Os02g0102700, Small nuclear ribonucleoprotein Sm D3 in Oryza sativa

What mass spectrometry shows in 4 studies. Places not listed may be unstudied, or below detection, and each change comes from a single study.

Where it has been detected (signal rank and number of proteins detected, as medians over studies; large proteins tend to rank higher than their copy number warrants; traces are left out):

- shoot — rank 1400 of 4300 (1 study)
- shoot (Oryza sativa with Rhizoctonia solani) — rank 1500 of 4300 (1 study)
- seedling — rank 2600 of 4200 (1 study)
- leaf — rank 4000 of 8200 (2 studies, 2500 to 5400)